IDH1 (Isocitrate dehydrogenase [NADP]), Glycine max

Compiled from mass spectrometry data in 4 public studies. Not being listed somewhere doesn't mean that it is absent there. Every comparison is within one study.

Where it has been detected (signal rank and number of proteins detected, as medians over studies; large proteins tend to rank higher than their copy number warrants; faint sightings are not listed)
- leaf; rank 390 of 4000 (2 studies, 330 to 440)
- leaf (Glycine max with Tetranychus urticae); rank 510 of 840 (1 study)
- alternative protein food; rank 1300 of 4300 (1 study)
- seed; rank 2200 of 3500 (1 study)